Title: PDE4DIP Phosphodiesterase 4D interacting protein, Bos taurus [A0A3Q1LKW4]

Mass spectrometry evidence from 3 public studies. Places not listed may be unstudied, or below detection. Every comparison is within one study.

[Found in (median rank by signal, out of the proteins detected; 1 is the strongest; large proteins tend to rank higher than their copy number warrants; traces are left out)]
  granulosa cells | rank 2300 of 4100 (1 study)
  testis | rank 2700 of 4400 (1 study)
  kidney | rank 3600 of 5200 (1 study)